PP_2238 – Peptidase, M24 family protein in Pseudomonas putida [Q88KQ2]

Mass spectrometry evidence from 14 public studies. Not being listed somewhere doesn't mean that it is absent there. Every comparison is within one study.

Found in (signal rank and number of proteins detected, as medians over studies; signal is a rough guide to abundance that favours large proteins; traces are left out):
• cultured cells [rank 700 of 2000 (14 studies, middle half 610 to 840)]

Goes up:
• Pseudomonas putida KT2440 strain HGL0640 cultured in M9 glucose medium; isoprenol vs no isoprenol: 1.8x (n=3)
• Pseudomonas putida KT2440 wild-type strain cultures; acetate vs glucose as carbon source: 2.2x (n=3)
• Pseudomonas putida KT2440 CRISPRi strains engineered for isoprenol production; CRISPRi PP_0368+PP_0812+PP_0815+PP_2136 vs control strain: 1.6x (n=3)
• Pseudomonas putida KT2440 CRISPRi strains engineered for isoprenol production; CRISPRi PP_0812+PP_0815+PP_2136 vs control strain: 1.7x (n=3)

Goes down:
• Pseudomonas putida KT2440 strain HGL0638 cultured in M9 glucose medium; isoprenol vs no isoprenol: 1.7x (n=3)
• genome-reduced Pseudomonas putida KT2440 SEM1.4 cells grown on acetate minimal medium; acetate-evolved clone vs parental strain, both grown in 100 mM acetate: 2.6x (n=4)